Title: Gallus gallus OSBPL8 (Oxysterol-binding protein)

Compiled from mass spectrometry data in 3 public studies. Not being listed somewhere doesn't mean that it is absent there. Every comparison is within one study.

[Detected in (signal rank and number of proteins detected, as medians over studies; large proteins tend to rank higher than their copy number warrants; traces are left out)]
  brain [no. 2700 of 6300 (1 study)]
  chondrogenic micromass culture [no. 2900 of 5900 (1 study)]
  midbrain [no. 3700 of 5800 (1 study)]

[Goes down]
  day 15 vs day 1 of chondrogenic culture, in chondrogenic micromass cultures from chicken embryonic limb bud chondroprogenitor cells: 2.4× (n=3)